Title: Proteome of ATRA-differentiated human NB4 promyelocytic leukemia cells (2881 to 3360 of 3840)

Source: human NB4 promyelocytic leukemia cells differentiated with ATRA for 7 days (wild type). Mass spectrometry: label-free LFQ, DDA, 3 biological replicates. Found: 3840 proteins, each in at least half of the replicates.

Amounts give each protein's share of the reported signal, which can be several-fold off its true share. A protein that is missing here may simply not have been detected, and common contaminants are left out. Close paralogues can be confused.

gene,protein name,amount (ppm),seen in
GOLIM4,Golgi integral membrane protein 4,17,3/3
RB1,Retinoblastoma-associated protein,17,3/3
NUDT16,U8 snoRNA-decapping enzyme,17,3/3
NUMB,Protein numb homolog,17,3/3
NMNAT1,Nicotinamide/nicotinic acid mononucleotide adenylyltransferase 1,17,3/3
WDR7,WD repeat-containing protein 7,17,3/3
HBS1L,HBS1-like protein,17,3/3
OSGEP,tRNA N6-adenosine threonylcarbamoyltransferase,17,3/3
PDK3,"[Pyruvate dehydrogenase (acetyl-transferring)] kinase isozyme 3, mitochondrial",17,3/3
PSMG1,Proteasome assembly chaperone 1,17,3/3
POLR1D,DNA-directed RNA polymerases I and III subunit RPAC2,17,3/3
ARFGEF1,Brefeldin A-inhibited guanine nucleotide-exchange protein 1,17,3/3
ACYP1,Acylphosphatase-1,17,3/3
AKAP8,A-kinase anchor protein 8,17,3/3
PDLIM7,PDZ and LIM domain protein 7,17,3/3
KIAA2013,Uncharacterized protein KIAA2013,17,3/3
SH3GLB2,Endophilin-B2,17,3/3
HACD3,Very-long-chain (3R)-3-hydroxyacyl-CoA dehydratase 3,17,3/3
UBA5,Ubiquitin-like modifier-activating enzyme 5,17,3/3
INTS4,Integrator complex subunit 4,17,3/3
METTL3,N(6)-adenosine-methyltransferase catalytic subunit METTL3,17,3/3
NEMF,Ribosome quality control complex subunit NEMF,17,3/3
F11R,Junctional adhesion molecule A,17,3/3
PIK3R4,Phosphoinositide 3-kinase regulatory subunit 4,17,3/3
ATP11A,Phospholipid-transporting ATPase IH,17,3/3
FYCO1,FYVE and coiled-coil domain-containing protein 1,17,3/3
MAP4K2,Mitogen-activated protein kinase kinase kinase kinase 2,16,3/3
WIPI2,WD repeat domain phosphoinositide-interacting protein 2,16,3/3
BDH1,"D-beta-hydroxybutyrate dehydrogenase, mitochondrial",16,3/3
PLXNB2,Plexin-B2,16,3/3
NUP88,Nuclear pore complex protein Nup88,16,3/3
EIF2B4,Translation initiation factor eIF2B subunit delta,16,3/3
TIGAR,"Fructose-2,6-bisphosphatase TIGAR",16,3/3
INTS5,Integrator complex subunit 5,16,3/3
IGF2BP2,Insulin-like growth factor 2 mRNA-binding protein 2,16,3/3
NDRG3,Protein NDRG3,16,3/3
SNF8,Vacuolar-sorting protein SNF8,16,2/3
EIF1AD,Probable RNA-binding protein EIF1AD,16,3/3
ASCC3,Activating signal cointegrator 1 complex subunit 3,16,3/3
NEK7,Serine/threonine-protein kinase Nek7,16,3/3
CGAS,Cyclic GMP-AMP synthase,16,3/3
SRGAP2/SRGAP2C,SLIT-ROBO Rho GTPase-activating protein 2,16,3/3
DCAF7,DDB1- and CUL4-associated factor 7,16,3/3
ATRX,Transcriptional regulator ATRX,16,3/3
KPNA6/KPNA5,Importin subunit alpha-7,16,3/3
DNASE2,Deoxyribonuclease-2-alpha,16,3/3
PHKA2,"Phosphorylase b kinase regulatory subunit alpha, liver isoform",16,3/3
THOC5,THO complex subunit 5,16,3/3
QSOX2,Sulfhydryl oxidase 2,16,3/3
NAXD,ATP-dependent (S)-NAD(P)H-hydrate dehydratase,16,3/3
STK17B,Serine/threonine-protein kinase 17B,16,3/3
TRA2A,Transformer-2 protein homolog alpha,16,2/3
POP7,Ribonuclease P protein subunit p20,16,3/3
XPNPEP3,Xaa-Pro aminopeptidase 3,16,3/3
H1-3,Histone H1.3,16,3/3
HEATR5B,HEAT repeat-containing protein 5B,16,3/3
SPTBN5,"Spectrin beta chain, non-erythrocytic 5",16,2/3
MT-ATP8,ATP synthase F(0) complex subunit 8,16,3/3
AK4,"Adenylate kinase 4, mitochondrial",16,3/3
ETV6,Transcription factor ETV6,16,3/3
COA3,"Cytochrome c oxidase assembly factor 3 homolog, mitochondrial",16,3/3
APOO,MICOS complex subunit MIC26,16,2/3
UBE2V2,Ubiquitin-conjugating enzyme E2 variant 2,16,2/3
FTO,Alpha-ketoglutarate-dependent dioxygenase FTO,16,2/3
PRRC1,Protein PRRC1,16,3/3
RSBN1L,Lysine-specific demethylase RSBN1L,16,3/3
HMGN5,High mobility group nucleosome-binding domain-containing protein 5,16,3/3
STAMBP,STAM-binding protein,15,3/3
PHC2,Polyhomeotic-like protein 2,15,3/3
RAB9A,Ras-related protein Rab-9A,15,3/3
ATXN3,Ataxin-3,15,3/3
MRPL53,Large ribosomal subunit protein mL53,15,3/3
RNF31,E3 ubiquitin-protein ligase RNF31,15,3/3
RTN4IP1,"NAD(P)H oxidoreductase RTN4IP1, mitochondrial",15,3/3
RAB44,Ras-related protein Rab-44,15,3/3
RALGAPA2,Ral GTPase-activating protein subunit alpha-2,15,3/3
FUCA2,Plasma alpha-L-fucosidase,15,3/3
MLF2,Myeloid leukemia factor 2,15,3/3
CHMP1A,Charged multivesicular body protein 1a,15,3/3
SFSWAP,"Splicing factor, suppressor of white-apricot homolog",15,3/3
SREK1,Splicing regulatory glutamine/lysine-rich protein 1,15,3/3
ATP2B1,Plasma membrane calcium-transporting ATPase 1,15,3/3
VCPIP1,Deubiquitinating protein VCPIP1,15,3/3
UBR5,E3 ubiquitin-protein ligase UBR5,15,3/3
PPP4C,Serine/threonine-protein phosphatase 4 catalytic subunit,15,3/3
CERT1,Ceramide transfer protein,15,3/3
ABI3,ABI gene family member 3,15,3/3
TRIM33,E3 ubiquitin-protein ligase TRIM33,15,3/3
WDR48,WD repeat-containing protein 48,15,2/3
CYP51A1,Lanosterol 14-alpha demethylase,15,3/3
PRRC2A,Protein PRRC2A,15,3/3
AKR1C3/AKR1C1,Aldo-keto reductase family 1 member C3,15,3/3
REXO4,RNA exonuclease 4,15,3/3
CHI3L1,Chitinase-3-like protein 1,15,3/3
MT-ND1,NADH-ubiquinone oxidoreductase chain 1,15,3/3
TMEM120A,Transmembrane protein 120A,15,3/3
TRIM38,E3 ubiquitin-protein ligase TRIM38,15,3/3
RABGAP1,Rab GTPase-activating protein 1,15,3/3
DGKZ,Diacylglycerol kinase zeta,15,3/3
HEBP1,Heme-binding protein 1,15,2/3
FN3KRP,Ketosamine-3-kinase,15,3/3
HERC5,E3 ISG15--protein ligase HERC5,15,3/3
GCAT,"2-amino-3-ketobutyrate coenzyme A ligase, mitochondrial",15,3/3
MRPL19,Large ribosomal subunit protein bL19m,15,2/3
NOL9,Polynucleotide 5'-hydroxyl-kinase NOL9,15,3/3
ELP3,Elongator complex protein 3,15,3/3
MTCH1,Mitochondrial carrier homolog 1,15,3/3
ANO6,Anoctamin-6,15,3/3
APOBEC3C,DNA dC->dU-editing enzyme APOBEC-3C,15,3/3
MRPL10,Large ribosomal subunit protein uL10m,15,2/3
ABCF3,ATP-binding cassette sub-family F member 3,15,3/3
DRAP1,Dr1-associated corepressor,15,3/3
COG2,Conserved oligomeric Golgi complex subunit 2,15,3/3
ERGIC1,Endoplasmic reticulum-Golgi intermediate compartment protein 1,15,2/3
ACOT13,Acyl-coenzyme A thioesterase 13,15,2/3
NCAPH,Condensin complex subunit 2,15,3/3
PPCDC,Phosphopantothenoylcysteine decarboxylase,15,3/3
SHC1,SHC-transforming protein 1,15,3/3
STXBP5,Syntaxin-binding protein 5,15,3/3
HEATR3,HEAT repeat-containing protein 3,15,3/3
ZMAT2,Zinc finger matrin-type protein 2,15,3/3
DNTTIP2,Deoxynucleotidyltransferase terminal-interacting protein 2,15,3/3
TMEM214,Transmembrane protein 214,15,3/3
P2RX4,P2X purinoceptor 4,14,3/3
TPRKB,EKC/KEOPS complex subunit TPRKB,14,2/3
POLB,DNA polymerase beta,14,3/3
RPS19BP1,Active regulator of SIRT1,14,2/3
SLC25A11,Mitochondrial 2-oxoglutarate/malate carrier protein,14,3/3
MIA3,Transport and Golgi organization protein 1 homolog,14,3/3
GIMAP4,GTPase IMAP family member 4,14,3/3
GPAA1,GPI-anchor transamidase component GPAA1,14,3/3
CCR1,C-C chemokine receptor type 1,14,3/3
POLD2,DNA polymerase delta subunit 2,14,3/3
HMG20A,High mobility group protein 20A,14,3/3
NOB1,RNA-binding protein NOB1,14,3/3
GAPT,Protein GAPT,14,3/3
CLC,Galectin-10,14,3/3
TASOR,Protein TASOR,14,3/3
UBL4A,Ubiquitin-like protein 4A,14,3/3
CYP1B1,Cytochrome P450 1B1,14,3/3
EXOSC9,Exosome complex component RRP45,14,3/3
UPP1,Uridine phosphorylase 1,14,3/3
ZNG1A/ZNG1E/ZNG1C/…,Zinc-regulated GTPase metalloprotein activator 1A,14,3/3
PPIP5K2,Inositol hexakisphosphate and diphosphoinositol-pentakisphosphate kinase 2,14,3/3
COMMD10,COMM domain-containing protein 10,14,3/3
FECH,"Ferrochelatase, mitochondrial",14,3/3
RELCH,RAB11-binding protein RELCH,14,3/3
LLPH,Protein LLP homolog,14,2/3
DNAJC11,DnaJ homolog subfamily C member 11,14,3/3
EXOSC5,Exosome complex component RRP46,14,3/3
RBM17,Splicing factor 45,14,3/3
PECAM1,Platelet endothelial cell adhesion molecule,14,3/3
TMEM126A,Transmembrane protein 126A,14,2/3
MOSPD2,Motile sperm domain-containing protein 2,14,3/3
COQ9,"Ubiquinone biosynthesis protein COQ9, mitochondrial",14,3/3
ASL,Argininosuccinate lyase,14,3/3
CHUK,Inhibitor of nuclear factor kappa-B kinase subunit alpha,14,3/3
VPS39,Vam6/Vps39-like protein,14,3/3
RBBP5,Retinoblastoma-binding protein 5,14,3/3
DYNLT3,Dynein light chain Tctex-type 3,14,3/3
BPGM,Bisphosphoglycerate mutase,14,3/3
DAPK2,Death-associated protein kinase 2,14,3/3
CDK12,Cyclin-dependent kinase 12,14,3/3
MED22,Mediator of RNA polymerase II transcription subunit 22,14,3/3
GIT1,ARF GTPase-activating protein GIT1,14,3/3
ITPRID2,Protein ITPRID2,14,3/3
CHMP1B,Charged multivesicular body protein 1b,14,3/3
NOP9,Nucleolar protein 9,14,3/3
PSME3IP1,PSME3-interacting protein,14,2/3
NIT1,Deaminated glutathione amidase,14,3/3
CCDC86,Coiled-coil domain-containing protein 86,14,3/3
PHF3,PHD finger protein 3,14,3/3
NMD3,60S ribosomal export protein NMD3,14,2/3
TMEM87A,Transmembrane protein 87A,14,3/3
SMN1,Survival motor neuron protein,14,2/3
TRIM56,E3 ubiquitin-protein ligase TRIM56,14,3/3
HDDC2,5'-deoxynucleotidase HDDC2,14,3/3
SAR1B,Small COPII coat GTPase SAR1B,14,2/3
SRPK1,SRSF protein kinase 1,14,3/3
QSOX1,Sulfhydryl oxidase 1,14,3/3
MGAT1,"Alpha-1,3-mannosyl-glycoprotein 2-beta-N-acetylglucosaminyltransferase",13,3/3
N4BP1,NEDD4-binding protein 1,13,3/3
HOMER3,Homer protein homolog 3,13,3/3
SPATS2L,SPATS2-like protein,13,3/3
FGFR1OP2,FGFR1 oncogene partner 2,13,3/3
ARL8A,ADP-ribosylation factor-like protein 8A,13,2/3
NINJ1,Ninjurin-1,13,3/3
NFKBIE,NF-kappa-B inhibitor epsilon,13,3/3
PTRH2,"Peptidyl-tRNA hydrolase 2, mitochondrial",13,3/3
VPS37A,Vacuolar protein sorting-associated protein 37A,13,3/3
AURKB,Aurora kinase B,13,3/3
EML3,Echinoderm microtubule-associated protein-like 3,13,3/3
MPHOSPH8,M-phase phosphoprotein 8,13,3/3
RWDD1,RWD domain-containing protein 1,13,3/3
ANTXR2,Anthrax toxin receptor 2,13,3/3
ATG2A,Autophagy-related protein 2 homolog A,13,3/3
RMND5A,E3 ubiquitin-protein transferase RMND5A,13,3/3
TACO1,Translational activator of cytochrome c oxidase 1,13,3/3
TMEM209,Transmembrane protein 209,13,3/3
CHCHD5,Coiled-coil-helix-coiled-coil-helix domain-containing protein 5,13,3/3
HAGH,"Hydroxyacylglutathione hydrolase, mitochondrial",13,3/3
CD86,T-lymphocyte activation antigen CD86,13,2/3
DIDO1,Death-inducer obliterator 1,13,2/3
UPF2,Regulator of nonsense transcripts 2,13,3/3
DUSP12,Dual specificity protein phosphatase 12,13,3/3
SRSF4,Serine/arginine-rich splicing factor 4,13,3/3
GOSR1,Golgi SNAP receptor complex member 1,13,3/3
CERS6,Ceramide synthase 6,13,3/3
EPDR1,Mammalian ependymin-related protein 1,13,3/3
CSNK1A1,Casein kinase I isoform alpha,13,3/3
ANKHD1,Ankyrin repeat and KH domain-containing protein 1,13,3/3
AKAP13,A-kinase anchor protein 13,13,3/3
PYCR2,Pyrroline-5-carboxylate reductase 2,13,3/3
MT-ATP6,ATP synthase F(0) complex subunit a,13,2/3
CAST,Calpastatin,13,3/3
GXYLT1,Glucoside xylosyltransferase 1,13,3/3
GNL2,Nucleolar GTP-binding protein 2,13,3/3
VPS26C,Vacuolar protein sorting-associated protein 26C,13,3/3
KIF22,Kinesin-like protein KIF22,13,3/3
SLC30A9,"Proton-coupled zinc antiporter SLC30A9, mitochondrial",13,3/3
GMPR2,GMP reductase 2,13,2/3
SYAP1,Synapse-associated protein 1,13,3/3
CCPG1,Cell cycle progression protein 1,13,3/3
GSK3B,Glycogen synthase kinase-3 beta,13,3/3
CDK5RAP3,CDK5 regulatory subunit-associated protein 3,13,3/3
SPAG9,C-Jun-amino-terminal kinase-interacting protein 4,13,3/3
FAM107B,Protein FAM107B,13,3/3
FANCI,Fanconi anemia group I protein,13,3/3
ITGB7,Integrin beta-7,13,3/3
CIT,Citron Rho-interacting kinase,13,3/3
DAXX,Death domain-associated protein 6,13,2/3
CMIP,C-Maf-inducing protein,13,3/3
MRPL51,Large ribosomal subunit protein mL51,13,3/3
RASSF5,Ras association domain-containing protein 5,13,2/3
PLD1,Phospholipase D1,13,3/3
BRAP,BRCA1-associated protein,13,3/3
NDUFB5,"NADH dehydrogenase [ubiquinone] 1 beta subcomplex subunit 5, mitochondrial",12,3/3
DPYD,Dihydropyrimidine dehydrogenase [NADP(+)],12,3/3
ZNF622,Cytoplasmic 60S subunit biogenesis factor ZNF622,12,2/3
DAGLB,Diacylglycerol lipase-beta,12,2/3
MAGT1,Dolichyl-diphosphooligosaccharide--protein glycosyltransferase subunit MAGT1,12,3/3
PAXBP1,PAX3- and PAX7-binding protein 1,12,3/3
GMPPB,Mannose-1-phosphate guanylyltransferase catalytic subunit beta,12,3/3
SMARCB1,SWI/SNF-related matrix-associated actin-dependent regulator of chromatin subfamily B member 1,12,2/3
HNRNPC,Heterogeneous nuclear ribonucleoprotein C,12,3/3
PLEKHA2,Pleckstrin homology domain-containing family A member 2,12,3/3
PLSCR1,Phospholipid scramblase 1,12,3/3
VRK2,Serine/threonine-protein kinase VRK2,12,3/3
RNF40,E3 ubiquitin-protein ligase BRE1B,12,3/3
L2HGDH,"L-2-hydroxyglutarate dehydrogenase, mitochondrial",12,3/3
BLOC1S1,Biogenesis of lysosome-related organelles complex 1 subunit 1,12,3/3
SLBP,Histone RNA hairpin-binding protein,12,2/3
RICTOR,Rapamycin-insensitive companion of mTOR,12,3/3
TRPV2,Transient receptor potential cation channel subfamily V member 2,12,3/3
LARS2,"Leucine--tRNA ligase, mitochondrial",12,3/3
ZFPL1,Zinc finger protein-like 1,12,3/3
CSTF2T,Cleavage stimulation factor subunit 2 tau variant,12,3/3
IPO8,Importin-8,12,2/3
ITM2C,Integral membrane protein 2C,12,2/3
RBM24/RBM38,RNA-binding protein 24,12,2/3
DNAAF5,Dynein axonemal assembly factor 5,12,3/3
KIF23,Kinesin-like protein KIF23,12,3/3
NMRAL1,NmrA-like family domain-containing protein 1,12,3/3
EIPR1,EARP and GARP complex-interacting protein 1,12,2/3
XAF1,XIAP-associated factor 1,12,3/3
STX17,Syntaxin-17,12,3/3
LRIF1,Ligand-dependent nuclear receptor-interacting factor 1,12,3/3
WDR81,WD repeat-containing protein 81,12,3/3
SLC25A19,Mitochondrial thiamine pyrophosphate carrier,12,3/3
TTC38,Tetratricopeptide repeat protein 38,12,3/3
SELENOT,Thioredoxin reductase-like selenoprotein T,12,3/3
COQ5,"2-methoxy-6-polyprenyl-1,4-benzoquinol methylase, mitochondrial",12,3/3
AKAP10,"A-kinase anchor protein 10, mitochondrial",12,3/3
DENND4C,DENN domain-containing protein 4C,12,3/3
OVCA2,Esterase OVCA2,12,3/3
PRKRIP1,PRKR-interacting protein 1,12,3/3
FLAD1,FAD synthase,12,3/3
PRKAG1,5'-AMP-activated protein kinase subunit gamma-1,12,2/3
DHX8,ATP-dependent RNA helicase DHX8,12,3/3
NAA40,N-alpha-acetyltransferase 40,12,3/3
URB2,Unhealthy ribosome biogenesis protein 2 homolog,12,3/3
PTDSS1,Phosphatidylserine synthase 1,12,3/3
GOLM1,Golgi membrane protein 1,12,2/3
DERPC,Decreased expression in renal and prostate cancer protein,12,3/3
TPD52,Tumor protein D52,12,3/3
TMEM41B,Transmembrane protein 41B,12,3/3
TMED1,Transmembrane emp24 domain-containing protein 1,12,3/3
ADGRE3,Adhesion G protein-coupled receptor E3,12,3/3
WDHD1,WD repeat and HMG-box DNA-binding protein 1,12,3/3
STX10,Syntaxin-10,12,3/3
DHX38,Pre-mRNA-splicing factor ATP-dependent RNA helicase PRP16,12,3/3
ELMO2,Engulfment and cell motility protein 2,12,3/3
LILRA5,Leukocyte immunoglobulin-like receptor subfamily A member 5,12,2/3
CLIC3,Chloride intracellular channel protein 3,12,3/3
DNAJB12,DnaJ homolog subfamily B member 12,12,3/3
C8orf82,UPF0598 protein C8orf82,12,3/3
EML2,Echinoderm microtubule-associated protein-like 2,12,3/3
ELOVL5,Very long chain fatty acid elongase 5,12,3/3
FLYWCH2,FLYWCH family member 2,12,3/3
MYO1B,Unconventional myosin-Ib,12,3/3
PAAF1,Proteasomal ATPase-associated factor 1,12,2/3
DHRS3,Short-chain dehydrogenase/reductase 3,12,3/3
YTHDF3,YTH domain-containing family protein 3,12,3/3
RPP40,Ribonuclease P protein subunit p40,12,3/3
BCS1L,Mitochondrial chaperone BCS1,12,2/3
SBNO1,Protein strawberry notch homolog 1,11,2/3
ITCH,E3 ubiquitin-protein ligase Itchy homolog,11,3/3
FXN,"Frataxin, mitochondrial",11,2/3
WWP2,NEDD4-like E3 ubiquitin-protein ligase WWP2,11,3/3
SERPINB9,Serpin B9,11,2/3
RPP30,Ribonuclease P protein subunit p30,11,3/3
JAK1,Tyrosine-protein kinase JAK1,11,3/3
FDXR,"NADPH:adrenodoxin oxidoreductase, mitochondrial",11,3/3
RBM34,RNA-binding protein 34,11,2/3
CAMP,Cathelicidin antimicrobial peptide,11,2/3
OSBPL11,Oxysterol-binding protein-related protein 11,11,3/3
MIDEAS,Mitotic deacetylase-associated SANT domain protein,11,3/3
GFOD1,Glucose-fructose oxidoreductase domain-containing protein 1,11,3/3
ASF1A,Histone chaperone ASF1A,11,3/3
BRD7,Bromodomain-containing protein 7,11,3/3
RBM12B,RNA-binding protein 12B,11,3/3
BASP1,Brain acid soluble protein 1,11,3/3
OTULIN,Ubiquitin thioesterase otulin,11,3/3
CHD8,Chromodomain-helicase-DNA-binding protein 8,11,3/3
GPX7,Glutathione peroxidase 7,11,2/3
MRPS11,Small ribosomal subunit protein uS11m,11,3/3
RNF113A,E3 ubiquitin-protein ligase RNF113A,11,2/3
BCAT2,"Branched-chain-amino-acid aminotransferase, mitochondrial",11,3/3
THBD,Thrombomodulin,11,3/3
MRPS25,Small ribosomal subunit protein mS25,11,3/3
SUMO3,Small ubiquitin-related modifier 3,11,3/3
DMXL2,DmX-like protein 2,11,3/3
DDX56,Probable ATP-dependent RNA helicase DDX56,11,2/3
CHD1,Chromodomain-helicase-DNA-binding protein 1,11,3/3
TAF6,Transcription initiation factor TFIID subunit 6,11,3/3
PBXIP1,Pre-B-cell leukemia transcription factor-interacting protein 1,11,3/3
DNAJB6,DnaJ homolog subfamily B member 6,11,3/3
KCMF1,E3 ubiquitin-protein ligase KCMF1,11,3/3
MZT2B/MZT2A,Mitotic-spindle organizing protein 2B,11,2/3
ABCB10,"ATP-binding cassette sub-family B member 10, mitochondrial",11,2/3
TRIP11,Thyroid receptor-interacting protein 11,11,3/3
CDKN2AIP,CDKN2A-interacting protein,11,3/3
ACTR8,Actin-related protein 8,11,3/3
PPP1R10,Serine/threonine-protein phosphatase 1 regulatory subunit 10,11,3/3
FAM91A1,Protein FAM91A1,11,3/3
MCAT,"Malonyl-CoA-acyl carrier protein transacylase, mitochondrial",11,3/3
C1GALT1,Glycoprotein-N-acetylgalactosamine 3-beta-galactosyltransferase 1,11,3/3
UBE2J1,Ubiquitin-conjugating enzyme E2 J1,11,3/3
RANBP9,Ran-binding protein 9,11,3/3
CYTH2,Cytohesin-2,11,3/3
ORC3,Origin recognition complex subunit 3,11,3/3
STX5,Syntaxin-5,11,3/3
PSD4,PH and SEC7 domain-containing protein 4,11,2/3
ZC3H13,Zinc finger CCCH domain-containing protein 13,11,3/3
SLC27A2,Long-chain fatty acid transport protein 2,11,3/3
AARSD1,Alanyl-tRNA editing protein Aarsd1,11,3/3
RDH14,Retinol dehydrogenase 14,11,3/3
HK1,Hexokinase-1,11,3/3
CHMP3,Charged multivesicular body protein 3,11,2/3
ESF1,ESF1 homolog,11,3/3
CCDC88A,Girdin,11,3/3
MT-CO3,Cytochrome c oxidase subunit 3,11,3/3
PLS1,Plastin-1,11,3/3
BCAP29,B-cell receptor-associated protein 29,10,3/3
IRAK1,Interleukin-1 receptor-associated kinase 1,10,3/3
ARHGAP26,Rho GTPase-activating protein 26,10,3/3
ITGA6,Integrin alpha-6,10,3/3
CFAP20,Cilia- and flagella-associated protein 20,10,2/3
ACBD3,Golgi resident protein GCP60,10,3/3
ANKRD28,Serine/threonine-protein phosphatase 6 regulatory ankyrin repeat subunit A,10,3/3
PPP2R5E,Serine/threonine-protein phosphatase 2A 56 kDa regulatory subunit epsilon isoform,10,3/3
PDIA5,Protein disulfide-isomerase A5,10,3/3
CAMKK2,Calcium/calmodulin-dependent protein kinase kinase 2,10,3/3
TBCD,Tubulin-specific chaperone D,10,2/3
ADO,2-aminoethanethiol dioxygenase,10,3/3
RIC8A,Chaperone Ric-8A,10,3/3
CKS1B,Cyclin-dependent kinases regulatory subunit 1,10,3/3
CCDC90B,"Coiled-coil domain-containing protein 90B, mitochondrial",10,3/3
RTF2,Replication termination factor 2,10,3/3
EHHADH,Peroxisomal bifunctional enzyme,10,3/3
PARP12,Protein mono-ADP-ribosyltransferase PARP12,10,3/3
PITPNA,Phosphatidylinositol transfer protein alpha isoform,10,2/3
MED1,Mediator of RNA polymerase II transcription subunit 1,10,3/3
ACTR10,Actin-related protein 10,10,3/3
ATP6V0A2,V-type proton ATPase 116 kDa subunit a 2,10,3/3
POM121C,Nuclear envelope pore membrane protein POM 121C,10,3/3
RPL10,Ribosomal protein L10,10,2/3
XPO4,Exportin-4,10,3/3
TAB1,TGF-beta-activated kinase 1 and MAP3K7-binding protein 1,10,3/3
GATAD2B,Transcriptional repressor p66-beta,10,3/3
AP2S1,AP-2 complex subunit sigma,10,3/3
MRPS6,Small ribosomal subunit protein bS6m,10,3/3
TBC1D10B,TBC1 domain family member 10B,9.9,2/3
NOP53,Ribosome biogenesis protein NOP53,9.9,3/3
TEX264,Testis-expressed protein 264,9.9,2/3
PFKM,"ATP-dependent 6-phosphofructokinase, muscle type",9.9,3/3
NOM1,Nucleolar MIF4G domain-containing protein 1,9.9,2/3
TRIP13,Pachytene checkpoint protein 2 homolog,9.9,2/3
COG1,Conserved oligomeric Golgi complex subunit 1,9.9,3/3
ISG20,Interferon-stimulated gene 20 kDa protein,9.9,3/3
BCL10,B-cell lymphoma/leukemia 10,9.9,3/3
FADS1,Acyl-CoA (8-3)-desaturase,9.9,3/3
C1orf122,Uncharacterized protein C1orf122,9.9,3/3
CRAT,Carnitine O-acetyltransferase,9.8,2/3
TOR1AIP2,Torsin-1A-interacting protein 2,9.8,3/3
TUBB3,Tubulin beta-3 chain,9.8,3/3
RASA2,Ras GTPase-activating protein 2,9.8,2/3
JPT2,Jupiter microtubule associated homolog 2,9.8,3/3
SPG11,Spatacsin,9.8,3/3
INTS9,Integrator complex subunit 9,9.7,3/3
MMP14,Matrix metalloproteinase-14,9.7,3/3
TRIM4,E3 ubiquitin-protein ligase TRIM4,9.7,3/3
ZNF148,Zinc finger protein 148,9.7,3/3
CNOT10,CCR4-NOT transcription complex subunit 10,9.7,3/3
UXS1,UDP-glucuronic acid decarboxylase 1,9.6,3/3
MARS2,"Methionine--tRNA ligase, mitochondrial",9.6,3/3
PLAA,Phospholipase A-2-activating protein,9.6,3/3
GPHN,Gephyrin,9.6,3/3
IRS2,Insulin receptor substrate 2,9.6,3/3
HYPK,Huntingtin-interacting protein K,9.6,3/3
A0A1W2PNV4,Actin-related protein 2/3 complex subunit 1A,9.5,3/3
RELL1,RELT-like protein 1,9.5,2/3
NDUFA11,NADH dehydrogenase [ubiquinone] 1 alpha subcomplex subunit 11,9.5,3/3
MERTK,Tyrosine-protein kinase Mer,9.4,3/3
MTM1,Myotubularin,9.4,3/3
ENTPD1,Ectonucleoside triphosphate diphosphohydrolase 1,9.4,2/3
PI4KB,Phosphatidylinositol 4-kinase beta,9.4,3/3
GALK2,N-acetylgalactosamine kinase,9.4,3/3
C3,Complement C3,9.3,2/3
INTS2,Integrator complex subunit 2,9.3,3/3
QRICH1,Transcriptional regulator QRICH1,9.3,2/3
NIN,Ninein,9.3,3/3
MEAK7,MTOR-associated protein MEAK7,9.3,2/3
TRIP6,Thyroid receptor-interacting protein 6,9.3,3/3
BTAF1,TATA-binding protein-associated factor 172,9.2,3/3
CD320,CD320 antigen,9.2,3/3
CANT1,Soluble calcium-activated nucleotidase 1,9.2,3/3
SMAP1,Stromal membrane-associated protein 1,9.2,3/3
MRPS18C,Small ribosomal subunit protein bS18m,9.2,3/3
LANCL2,LanC-like protein 2,9.2,3/3
IDI1,Isopentenyl-diphosphate Delta-isomerase 1,9.2,2/3
IFITM2,Interferon-induced transmembrane protein 2,9.2,2/3
VTI1B,Vesicle transport through interaction with t-SNAREs homolog 1B,9.2,3/3
HIF1AN,Hypoxia-inducible factor 1-alpha inhibitor,9.2,3/3
PON2,Serum paraoxonase/arylesterase 2,9.2,2/3
EIF4EBP2,Eukaryotic translation initiation factor 4E-binding protein 2,9.2,3/3
SHPK,Sedoheptulokinase,9.2,2/3
COG3,Conserved oligomeric Golgi complex subunit 3,9.2,2/3
REPS1,RalBP1-associated Eps domain-containing protein 1,9.2,3/3
CWC22,Pre-mRNA-splicing factor CWC22 homolog,9.1,3/3
MGAT2,"Alpha-1,6-mannosyl-glycoprotein 2-beta-N-acetylglucosaminyltransferase",9.1,2/3
PNKP,Bifunctional polynucleotide phosphatase/kinase,9.1,3/3
NAF1,H/ACA ribonucleoprotein complex non-core subunit NAF1,9.1,2/3
METTL26,Methyltransferase-like 26,9.1,3/3
METTL16,RNA N(6)-adenosine-methyltransferase METTL16,9.1,3/3
CAMK1,Calcium/calmodulin-dependent protein kinase type 1,9.1,2/3
GTF2H1,General transcription factor IIH subunit 1,9.1,2/3
ERI1,3'-5' exoribonuclease 1,9.1,2/3
HMGN4,High mobility group nucleosome-binding domain-containing protein 4,9,3/3
CXXC1,CXXC-type zinc finger protein 1,9,3/3
GCC2,GRIP and coiled-coil domain-containing protein 2,9,2/3
HSPA4L,Heat shock 70 kDa protein 4L,9,3/3
MAN2B2,Epididymis-specific alpha-mannosidase,9,3/3
CCNT1,Cyclin-T1,9,3/3
BLOC1S5,Biogenesis of lysosome-related organelles complex 1 subunit 5,9,3/3
ATE1,Arginyl-tRNA--protein transferase 1,9,3/3
MRPL21,Large ribosomal subunit protein bL21m,9,3/3
RCL1,RNA 3'-terminal phosphate cyclase-like protein,9,2/3
DIS3L2,DIS3-like exonuclease 2,9,3/3
NUBP1,Cytosolic Fe-S cluster assembly factor NUBP1,9,3/3
CDK7,Cyclin-dependent kinase 7,8.9,2/3
MRPL27,Large ribosomal subunit protein bL27m,8.9,2/3
HDAC3,Histone deacetylase 3,8.9,2/3
ANLN,Anillin,8.8,3/3
ERCC2,General transcription and DNA repair factor IIH helicase subunit XPD,8.8,2/3
ISY1,Pre-mRNA-splicing factor ISY1 homolog,8.8,3/3
ARHGAP18,Rho GTPase-activating protein 18,8.8,3/3
SNX15,Sorting nexin-15,8.7,3/3
TRAPPC10,Trafficking protein particle complex subunit 10,8.7,3/3
UBQLN2,Ubiquilin-2,8.7,2/3